epiB (Lantibiotic epidermin biosynthesis protein EpiB) in Staphylococcus aureus

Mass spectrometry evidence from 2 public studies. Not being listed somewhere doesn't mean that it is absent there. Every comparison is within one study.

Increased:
6 h vs 3 h of growth [cells of Staphylococcus aureus USA300 LAC grown in TSB]: 2.1× (n=4)
16 h vs 3 h of growth [cells of Staphylococcus aureus USA300 LAC grown in TSB]: 2.9× (n=4)

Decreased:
growth on bovine serum vs growth on BHI [Staphylococcus aureus JE2 (MRSA) cultures grown on agar]: quantified only in BHI (n=5)
growth in milk vs growth on BHI [Staphylococcus aureus JE2 (MRSA) cultures grown on agar]: quantified only in BHI (n=5)